## Pseudomonas putida lpxH UDP-2,3-diacylglucosamine hydrolase

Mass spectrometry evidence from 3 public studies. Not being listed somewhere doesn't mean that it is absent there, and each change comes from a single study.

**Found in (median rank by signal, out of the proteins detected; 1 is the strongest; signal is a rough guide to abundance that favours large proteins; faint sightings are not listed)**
* cultured cells — no. 1700 of 3700 (1 study)

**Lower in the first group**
* Pseudomonas putida KT2440 engineered strain 2595; 24 h vs 8 h in deepwell plates: quantified only in deepwell 8 h (n=3)
* Pseudomonas putida KT2440 cells in early exponential growth; 0.2 mM NaF vs no NaF in crcB deletion: 1.9x (n=3)